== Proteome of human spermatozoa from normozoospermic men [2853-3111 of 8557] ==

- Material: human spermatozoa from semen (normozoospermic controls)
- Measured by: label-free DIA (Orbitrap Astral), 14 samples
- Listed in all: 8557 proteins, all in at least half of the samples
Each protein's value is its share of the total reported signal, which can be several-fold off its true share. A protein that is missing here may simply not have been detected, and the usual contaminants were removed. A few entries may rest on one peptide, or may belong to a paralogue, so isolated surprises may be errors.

Methionine aminopeptidase 1 (METAP1) [P53582]: 39 ppm; Protein S100-A6 (S100A6) [P06703]: 39 ppm; Ester hydrolase C11orf54 (C11orf54) [Q9H0W9]: 39 ppm; Beta-glucuronidase (GUSB) [P08236]: 39 ppm; Septin-8 (SEPTIN8) [Q92599]: 39 ppm; Cholinephosphotransferase 1 (CHPT1) [Q8WUD6]: 39 ppm; Pseudouridine-5'-phosphatase (PUDP) [Q08623]: 39 ppm; Alpha-2-antiplasmin (SERPINF2) [P08697]: 39 ppm; Protein FAM98C (FAM98C) [Q17RN3]: 39 ppm; Gamma-soluble NSF attachment protein (NAPG) [Q99747]: 39 ppm; Gephyrin (GPHN) [Q9NQX3]: 39 ppm; Neutrophil gelatinase-associated lipocalin (LCN2) [P80188]: 39 ppm; Tyrosine-protein kinase JAK1 (JAK1) [P23458]: 39 ppm; Alpha-1,6-mannosyl-glycoprotein 2-beta-N-acetylglucosaminyltransferase (MGAT2) [Q10469]: 39 ppm; Desmoplakin (DSP) [P15924]: 39 ppm; Signal recognition particle subunit SRP54 (SRP54) [P61011]: 39 ppm; Dol-P-Glc:Glc(2)Man(9)GlcNAc(2)-PP-Dol alpha-1,2-glucosyltransferase (ALG10) [Q5BKT4]: 39 ppm.
Glutamate--cysteine ligase regulatory subunit (GCLM) [P48507]: 39 ppm; Peptidyl-prolyl cis-trans isomerase D (PPID) [Q08752]: 39 ppm; Tryptophan--tRNA ligase, mitochondrial (WARS2) [Q9UGM6]: 39 ppm; Xaa-Arg dipeptidase (PM20D2) [Q8IYS1]: 39 ppm; Rho guanine nucleotide exchange factor 1 (ARHGEF1) [Q92888]: 39 ppm; Microfibril-associated glycoprotein 4 (MFAP4) [P55083]: 39 ppm; Natural resistance-associated macrophage protein 2 (SLC11A2) [P49281]: 39 ppm; Iron-sulfur cluster assembly enzyme ISCU (ISCU) [Q9H1K1]: 39 ppm; BolA-like protein 2 (BOLA2) [Q9H3K6]: 39 ppm; E3 ubiquitin/ISG15 ligase TRIM25 (TRIM25) [Q14258]: 39 ppm; IQ domain-containing protein F3 (IQCF3) [P0C7M6]: 39 ppm; Tetratricopeptide repeat protein 9C (TTC9C) [Q8N5M4]: 39 ppm; Colipase-like protein 1 (CLPSL1) [A2RUU4]: 39 ppm; Eukaryotic translation initiation factor 3 subunit J (EIF3J) [O75822]: 39 ppm; Melanoma-associated antigen D2 (MAGED2) [Q9UNF1]: 39 ppm; Oxysterol-binding protein 2 (OSBP2) [Q969R2]: 39 ppm; Neurofibromin (NF1) [P21359]: 39 ppm.
Adenylate kinase isoenzyme 6 (AK6) [Q9Y3D8]: 39 ppm; Solute carrier family 66 member 2 (SLC66A2) [Q8N2U9]: 38 ppm; Protein S100-A2 (S100A2) [P29034]: 38 ppm, found in 12 of 14; Glycylpeptide N-tetradecanoyltransferase 1 (NMT1) [P30419]: 38 ppm; Mesothelin (MSLN) [Q13421]: 38 ppm; Hyaluronidase-3 (HYAL3) [O43820]: 38 ppm; Homeobox protein cut-like 1 (CUX1) [P39880]: 38 ppm, found in 13 of 14; Dynein regulatory complex protein 8 (EFCAB2) [Q5VUJ9]: 38 ppm; Non-POU domain-containing octamer-binding protein (NONO) [Q15233]: 38 ppm; Vitamin K epoxide reductase complex subunit 1 (VKORC1) [Q9BQB6]: 38 ppm; CCR4-NOT transcription complex subunit 1 (CNOT1) [A5YKK6]: 38 ppm; RalBP1-associated Eps domain-containing protein 2 (REPS2) [Q8NFH8]: 38 ppm; Uncharacterized protein C16orf96 (C16orf96) [A6NNT2]: 38 ppm; Protein dpy-30 homolog (DPY30) [Q9C005]: 38 ppm; POC1 centriolar protein homolog A (POC1A) [Q8NBT0]: 38 ppm; DNA topoisomerase 2-alpha (TOP2A) [P11388]: 38 ppm; Proteasomal ATPase-associated factor 1 (PAAF1) [Q9BRP4]: 38 ppm.
Transmembrane protein 256 (TMEM256) [Q8N2U0]: 38 ppm; Coilin (COIL) [P38432]: 38 ppm; RAC-gamma serine/threonine-protein kinase (AKT3) [Q9Y243]: 38 ppm; Vacuolar protein-sorting-associated protein 36 (VPS36) [Q86VN1]: 38 ppm; GMP synthase [glutamine-hydrolyzing] (GMPS) [P49915]: 38 ppm; Volume-regulated anion channel subunit LRRC8E (LRRC8E) [Q6NSJ5]: 38 ppm, found in 13 of 14; Signal transducing adapter molecule 2 (STAM2) [O75886]: 38 ppm; G protein-coupled receptor kinase 6 (GRK6) [P43250]: 38 ppm; eIF5-mimic protein 1 (BZW2) [Q9Y6E2]: 38 ppm; SRSF protein kinase 2 (SRPK2) [P78362]: 38 ppm; Hepatocyte growth factor-like protein (MST1) [P26927]: 38 ppm; Adhesion G-protein coupled receptor G1 (ADGRG1) [Q9Y653]: 38 ppm; Ribonucleoside-diphosphate reductase subunit M2 B (RRM2B) [Q7LG56]: 38 ppm; Nucleobindin-1 (NUCB1) [Q02818]: 38 ppm; F-box/WD repeat-containing protein 2 (FBXW2) [Q9UKT8]: 38 ppm; Aldehyde dehydrogenase, mitochondrial (ALDH2) [P05091]: 38 ppm; ADP-dependent glucokinase (ADPGK) [Q9BRR6]: 38 ppm.
Mitochondrial nicotinamide adenine dinucleotide transporter SLC25A51 (SLC25A51) [Q9H1U9]: 38 ppm; X-ray repair cross-complementing protein 6 (XRCC6) [P12956]: 38 ppm; DNA replication licensing factor MCM4 (MCM4) [P33991]: 38 ppm; Actin-related protein 2/3 complex subunit 5-like protein (ARPC5L) [Q9BPX5]: 38 ppm; Interferon regulatory factor 6 (IRF6) [O14896]: 38 ppm; Vacuolar fusion protein CCZ1 homolog B (CCZ1B/CCZ1) [P86790]: 38 ppm; E3 ubiquitin-protein ligase RNF123 (RNF123) [Q5XPI4]: 38 ppm; Nuclear pore complex protein Nup107 (NUP107) [P57740]: 38 ppm; Transmembrane protein 177 (TMEM177) [Q53S58]: 38 ppm; Guided entry of tail-anchored proteins factor CAMLG (CAMLG) [P49069]: 38 ppm; Ras-related protein Rab-25 (RAB25) [P57735]: 38 ppm; Actin-related protein 2/3 complex subunit 1A (ARPC1A) [Q92747]: 38 ppm; Protein PHTF1 (PHTF1) [Q9UMS5]: 38 ppm; Protein Niban 2 (NIBAN2) [Q96TA1]: 38 ppm; DIS3-like exonuclease 1 (DIS3L) [Q8TF46]: 38 ppm; Dihydropyrimidinase-related protein 3 (DPYSL3) [Q14195]: 37 ppm; Germ cell-specific gene 1 protein (GSG1) [Q2KHT4]: 37 ppm.
Beta-arrestin-1 (ARRB1) [P49407]: 37 ppm; GPI-anchor transamidase component PIGT (PIGT) [Q969N2]: 37 ppm; Testicular spindle-associated protein SHCBP1L (SHCBP1L) [Q9BZQ2]: 37 ppm; DnaJ homolog subfamily C member 13 (DNAJC13) [O75165]: 37 ppm; Junction plakoglobin (JUP) [P14923]: 37 ppm; Membrane progestin receptor alpha (PAQR7) [Q86WK9]: 37 ppm; Acidic fibroblast growth factor intracellular-binding protein (FIBP) [O43427]: 37 ppm; Protein-serine O-palmitoleoyltransferase porcupine (PORCN) [Q9H237]: 37 ppm; DNA dC->dU-editing enzyme APOBEC-3G (APOBEC3G) [Q9HC16]: 37 ppm; Zinc finger HIT domain-containing protein 2 (ZNHIT2) [Q9UHR6]: 37 ppm; Glutamine amidotransferase-like class 1 domain-containing protein 1 (GATD1) [Q8NB37]: 37 ppm; AP2-associated protein kinase 1 (AAK1) [Q2M2I8]: 37 ppm; 5'-AMP-activated protein kinase catalytic subunit alpha-1 (PRKAA1) [Q13131]: 37 ppm; Afadin (AFDN) [P55196]: 37 ppm; Transmembrane protease serine 2 (TMPRSS2) [O15393]: 37 ppm; RalA-binding protein 1 (RALBP1) [Q15311]: 37 ppm; F-box/SPRY domain-containing protein 1 (FBXO45) [P0C2W1]: 37 ppm.
Transmembrane ascorbate-dependent reductase CYB561 (CYB561) [P49447]: 37 ppm; 26S proteasome non-ATPase regulatory subunit 9 (PSMD9) [O00233]: 37 ppm; Antiviral innate immune response receptor RIG-I (RIGI) [O95786]: 37 ppm; UV excision repair protein RAD23 homolog A (RAD23A) [P54725]: 37 ppm; CCR4-NOT transcription complex subunit 3 (CNOT3) [O75175]: 37 ppm; Rho guanine nucleotide exchange factor 12 (ARHGEF12) [Q9NZN5]: 37 ppm; UPF0669 protein C6orf120 (C6orf120) [Q7Z4R8]: 37 ppm; Rab3 GTPase-activating protein catalytic subunit (RAB3GAP1) [Q15042]: 37 ppm; Cytochrome c oxidase assembly factor 3 homolog, mitochondrial (COA3) [Q9Y2R0]: 37 ppm; L-fucose kinase (FCSK) [Q8N0W3]: 37 ppm; Protein HID1 (HID1) [Q8IV36]: 37 ppm; Frataxin, mitochondrial (FXN) [Q16595]: 37 ppm; Amidophosphoribosyltransferase (PPAT) [Q06203]: 37 ppm; Core histone macro-H2A.1 (MACROH2A1) [O75367]: 37 ppm; Oligosaccharyltransferase complex subunit OSTC (OSTC) [Q9NRP0]: 37 ppm; Aspartyl/asparaginyl beta-hydroxylase (ASPH) [Q12797]: 37 ppm; Protein SEC13 homolog (SEC13) [P55735]: 37 ppm.
Syndetin (VPS50) [Q96JG6]: 37 ppm; Adenylyltransferase and sulfurtransferase MOCS3 (MOCS3) [O95396]: 37 ppm; Clusterin-associated protein 1 (CLUAP1) [Q96AJ1]: 37 ppm; Cytoplasmic dynein 2 light intermediate chain 1 (DYNC2LI1) [Q8TCX1]: 37 ppm; Hydroxyacyl-thioester dehydratase type 2, mitochondrial (HTD2) [P86397]: 37 ppm; Hemopexin (HPX) [P02790]: 37 ppm; E3 SUMO-protein ligase PIAS2 (PIAS2) [O75928]: 37 ppm; Ganglioside-induced differentiation-associated protein 1 (GDAP1) [Q8TB36]: 37 ppm; Peroxisomal acyl-coenzyme A oxidase 1 (ACOX1) [Q15067]: 37 ppm; Neuronal pentraxin-1 (NPTX1) [Q15818]: 37 ppm; 3-galactosyl-N-acetylglucosaminide 4-alpha-L-fucosyltransferase FUT3 (FUT3) [P21217]: 37 ppm; C1GALT1-specific chaperone 1 (C1GALT1C1) [Q96EU7]: 37 ppm; Uncharacterized protein C10orf120 (C10orf120) [Q5SQS8]: 37 ppm; Serine-rich single-pass membrane protein 1 (SSMEM1) [Q8WWF3]: 36 ppm; Peptidyl-prolyl cis-trans isomerase C (PPIC) [P45877]: 36 ppm; Regulator of microtubule dynamics protein 1 (RMDN1) [Q96DB5]: 36 ppm; Copper-transporting ATPase 2 (ATP7B) [P35670]: 36 ppm.
Anoctamin-1 (ANO1) [Q5XXA6]: 36 ppm; Splicing factor 3B subunit 3 (SF3B3) [Q15393]: 36 ppm; Tapasin (TAPBP) [O15533]: 36 ppm; GDP-D-glucose phosphorylase 1 (GDPGP1) [Q6ZNW5]: 36 ppm; Profilin-2 (PFN2) [P35080]: 36 ppm; Mucosa-associated lymphoid tissue lymphoma translocation protein 1 (MALT1) [Q9UDY8]: 36 ppm; Protein FAM3C (FAM3C) [Q92520]: 36 ppm; Selenide, water dikinase 1 (SEPHS1) [P49903]: 36 ppm; Activating signal cointegrator 1 complex subunit 1 (ASCC1) [Q8N9N2]: 36 ppm; E3 ubiquitin-protein ligase RNF14 (RNF14) [Q9UBS8]: 36 ppm; Ribosome quality control complex subunit TCF25 (TCF25) [Q9BQ70]: 36 ppm; GTP-binding protein 1 (GTPBP1) [O00178]: 36 ppm; N-acetylglucosamine-6-phosphate deacetylase (AMDHD2) [Q9Y303]: 36 ppm; Melanoma inhibitory activity protein 2 (MIA2) [Q96PC5]: 36 ppm; Gamma-glutamylcyclotransferase (GGCT) [O75223]: 36 ppm; GPI-anchor transamidase component PIGU (PIGU) [Q9H490]: 36 ppm; 72 kDa type IV collagenase (MMP2) [P08253]: 36 ppm.
Beta-mannosidase (MANBA) [O00462]: 36 ppm; Thiosulfate sulfurtransferase (TST) [Q16762]: 36 ppm; Protein cereblon (CRBN) [Q96SW2]: 36 ppm; Dual specificity protein phosphatase 12 (DUSP12) [Q9UNI6]: 36 ppm; Vacuolar protein sorting-associated protein 26B (VPS26B) [Q4G0F5]: 36 ppm; Leukemia inhibitory factor receptor (LIFR) [P42702]: 36 ppm; Conserved oligomeric Golgi complex subunit 2 (COG2) [Q14746]: 36 ppm; Phosphatidylinositol transfer protein beta isoform (PITPNB) [P48739]: 36 ppm; E3 ubiquitin-protein ligase HECTD3 (HECTD3) [Q5T447]: 36 ppm; Ribonuclease 4 (RNASE4) [P34096]: 36 ppm; E3 ubiquitin-protein ligase RNF213 (RNF213) [Q63HN8]: 36 ppm; Trafficking protein particle complex subunit 8 (TRAPPC8) [Q9Y2L5]: 36 ppm; TBC1 domain family member 12 (TBC1D12) [O60347]: 36 ppm; Exocyst complex component 1 (EXOC1) [Q9NV70]: 36 ppm; Cathepsin Z (CTSZ) [Q9UBR2]: 36 ppm; GTP-binding protein Rheb (RHEB) [Q15382]: 36 ppm; Uncharacterized protein CXorf66 (CXorf66) [Q5JRM2]: 36 ppm.
Zinc finger protein-like 1 (ZFPL1) [O95159]: 36 ppm; Ceramide transfer protein (CERT1) [Q9Y5P4]: 36 ppm; 4'-phosphopantetheine phosphatase (PANK4) [Q9NVE7]: 36 ppm; Golgi-specific brefeldin A-resistance guanine nucleotide exchange factor 1 (GBF1) [Q92538]: 35 ppm; RNA exonuclease 5 (REXO5) [Q96IC2]: 35 ppm; Amyloid-beta A4 precursor protein-binding family A member 1 (APBA1) [Q02410]: 35 ppm, found in 13 of 14; Receptor-interacting serine/threonine-protein kinase 1 (RIPK1) [Q13546]: 35 ppm; Oxysterol-binding protein-related protein 9 (OSBPL9) [Q96SU4]: 35 ppm; Geranylgeranyl transferase type-2 subunit beta (RABGGTB) [P53611]: 35 ppm; 116 kDa U5 small nuclear ribonucleoprotein component (EFTUD2) [Q15029]: 35 ppm; Cilia- and flagella-associated protein 95 (CFAP95) [Q5VTT2]: 35 ppm; DNA fragmentation factor subunit alpha (DFFA) [O00273]: 35 ppm; Coiled-coil domain-containing protein 154 (CCDC154) [A6NI56]: 35 ppm, found in 13 of 14; Acyl-coenzyme A thioesterase 8 (ACOT8) [O14734]: 35 ppm; Dual 3',5'-cyclic-AMP and -GMP phosphodiesterase 11A (PDE11A) [Q9HCR9]: 35 ppm; Pre-B-cell leukemia transcription factor-interacting protein 1 (PBXIP1) [Q96AQ6]: 35 ppm; Lipoamide acyltransferase component of branched-chain alpha-keto acid dehydrogenase complex, mitochondrial (DBT) [P11182]: 35 ppm.
Beta-defensin 121 (DEFB121) [Q5J5C9]: 35 ppm; Ferrochelatase, mitochondrial (FECH) [P22830]: 35 ppm; Derlin-2 (DERL2) [Q9GZP9]: 35 ppm; Sialidase-3 (NEU3) [Q9UQ49]: 35 ppm; GRAM domain-containing protein 4 (GRAMD4) [Q6IC98]: 35 ppm; E3 ubiquitin ligase RNF121 (RNF121) [Q9H920]: 35 ppm; WD repeat-containing protein 37 (WDR37) [Q9Y2I8]: 35 ppm; Xaa-Pro dipeptidase (PEPD) [P12955]: 35 ppm; E3 ubiquitin-protein ligase TRIM56 (TRIM56) [Q9BRZ2]: 35 ppm; Glutathione S-transferase A4 (GSTA4) [O15217]: 35 ppm; POTE ankyrin domain family member F (POTEF) [A5A3E0]: 35 ppm, found in 11 of 14; Tyrosine-protein kinase ZAP-70 (ZAP70) [P43403]: 35 ppm, found in 13 of 14; Serine hydrolase BPHL (BPHL) [Q86WA6]: 35 ppm; Ciliary-associated calcium-binding coiled-coil protein 1 (CABCOCO1) [Q8IVU9]: 35 ppm; EH domain-containing protein 4 (EHD4) [Q9H223]: 35 ppm; Nuclear autoantigenic sperm protein (NASP) [P49321]: 35 ppm; TNF receptor-associated factor 2 (TRAF2) [Q12933]: 35 ppm.
Phosphatidylinositol 5-phosphate 4-kinase type-2 beta (PIP4K2B) [P78356]: 35 ppm; F-box/WD repeat-containing protein 10 (FBXW10) [Q5XX13]: 35 ppm; Mitochondrial import inner membrane translocase subunit TIM16 (PAM16) [Q9Y3D7]: 35 ppm; Histone-binding protein RBBP4 (RBBP4) [Q09028]: 35 ppm; Sideroflexin-1 (SFXN1) [Q9H9B4]: 35 ppm; Ankyrin repeat domain-containing protein 17 (ANKRD17) [O75179]: 35 ppm; Serine/threonine-protein kinase 4 (STK4) [Q13043]: 35 ppm; Protein phosphatase 1H (PPM1H) [Q9ULR3]: 35 ppm; Vacuolar protein sorting-associated protein 37A (VPS37A) [Q8NEZ2]: 35 ppm; NADH dehydrogenase [ubiquinone] 1 alpha subcomplex assembly factor 2 (NDUFAF2) [Q8N183]: 35 ppm; Stabilizer of axonemal microtubules 3 (SAXO3) [A0A1B0GTJ6]: 35 ppm; Protein MROH8 (MROH8) [Q9H579]: 35 ppm; Protein unc-13 homolog B (UNC13B) [O14795]: 35 ppm; Disco-interacting protein 2 homolog A (DIP2A) [Q14689]: 35 ppm; ATP-dependent Clp protease proteolytic subunit, mitochondrial (CLPP) [Q16740]: 35 ppm; Calpain-5 (CAPN5) [O15484]: 35 ppm; Vesicle-trafficking protein SEC22a (SEC22A) [Q96IW7]: 35 ppm.
Acyl-CoA-binding protein (DBI) [P07108]: 35 ppm; Heterogeneous nuclear ribonucleoprotein U-like protein 2 (HNRNPUL2) [Q1KMD3]: 35 ppm; Guanine nucleotide-binding protein G(i) subunit alpha-3 (GNAI3) [P08754]: 35 ppm; Protein sel-1 homolog 2 (SEL1L2) [Q5TEA6]: 35 ppm; Serine/threonine-protein kinase TAO3 (TAOK3) [Q9H2K8]: 35 ppm; Cilia- and flagella-associated protein 73 (CFAP73) [A6NFT4]: 35 ppm; Glucocorticoid receptor (NR3C1) [P04150]: 35 ppm, found in 12 of 14; Cation channel sperm-associated protein 3 (CATSPER3) [Q86XQ3]: 35 ppm; Telomere length regulation protein TEL2 homolog (TELO2) [Q9Y4R8]: 35 ppm; Deoxyhypusine hydroxylase (DOHH) [Q9BU89]: 35 ppm; Etoposide-induced protein 2.4 homolog (EI24) [O14681]: 35 ppm; Golgi-associated PDZ and coiled-coil motif-containing protein (GOPC) [Q9HD26]: 35 ppm; Intraflagellar transport protein 81 homolog (IFT81) [Q8WYA0]: 35 ppm; Serum paraoxonase/lactonase 3 (PON3) [Q15166]: 35 ppm; Activating signal cointegrator 1 complex subunit 2 (ASCC2) [Q9H1I8]: 35 ppm; A disintegrin and metalloproteinase with thrombospondin motifs 5 (ADAMTS5) [Q9UNA0]: 35 ppm; RNA-binding protein 26 (RBM26) [Q5T8P6]: 35 ppm.
Emerin (EMD) [P50402]: 35 ppm; Mitochondrial import receptor subunit TOM6 homolog (TOMM6) [Q96B49]: 35 ppm; Transmembrane protein 179B (TMEM179B) [Q7Z7N9]: 34 ppm; F-box only protein 4 (FBXO4) [Q9UKT5]: 34 ppm; RanBP2-like and GRIP domain-containing protein 3 (RGPD3) [A6NKT7]: 34 ppm; Ubiquitin carboxyl-terminal hydrolase 34 (USP34) [Q70CQ2]: 34 ppm; Multiple inositol polyphosphate phosphatase 1 (MINPP1) [Q9UNW1]: 34 ppm; Probable palmitoyltransferase ZDHHC24 (ZDHHC24) [Q6UX98]: 34 ppm; Deoxyribose-phosphate aldolase (DERA) [Q9Y315]: 34 ppm; Beta-adrenergic receptor kinase 1 (GRK2) [P25098]: 34 ppm; Serine/arginine-rich splicing factor 1 (SRSF1) [Q07955]: 34 ppm; Hydroxymethylglutaryl-CoA lyase, mitochondrial (HMGCL) [P35914]: 34 ppm; Microtubule-associated protein RP/EB family member 1 (MAPRE1) [Q15691]: 34 ppm; Dolichyl pyrophosphate Man9GlcNAc2 alpha-1,3-glucosyltransferase (ALG6) [Q9Y672]: 34 ppm; Neurobeachin (NBEA) [Q8NFP9]: 34 ppm; RING-box protein 2 (RNF7) [Q9UBF6]: 34 ppm; 5-hydroxymethyl-dUMP N-hydrolase (DNPH1) [O43598]: 34 ppm.
Rho-related GTP-binding protein RhoG (RHOG) [P84095]: 34 ppm; Lipid scramblase CLPTM1L (CLPTM1L) [Q96KA5]: 34 ppm; Fascin (FSCN1) [Q16658]: 34 ppm; 1-phosphatidylinositol 4,5-bisphosphate phosphodiesterase delta-4 (PLCD4) [Q9BRC7]: 34 ppm.